Title: Tankyrase 1 binding protein 1 (TNKS1BP1), Chlorocebus sabaeus [A0A0D9R0V0]

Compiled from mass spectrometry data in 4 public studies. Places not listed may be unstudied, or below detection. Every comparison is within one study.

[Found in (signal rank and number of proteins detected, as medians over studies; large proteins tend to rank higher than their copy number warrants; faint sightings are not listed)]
- Vero E6 cells — #600 of 5100 (2 studies, 530 to 670)
- Vero E6 cells (Chlorocebus sabaeus with Severe acute respiratory syndrome coronavirus 2) — #630 of 4400 (3 studies, 510 to 890)
- COS-7 cells — #2000 of 7900 (1 study)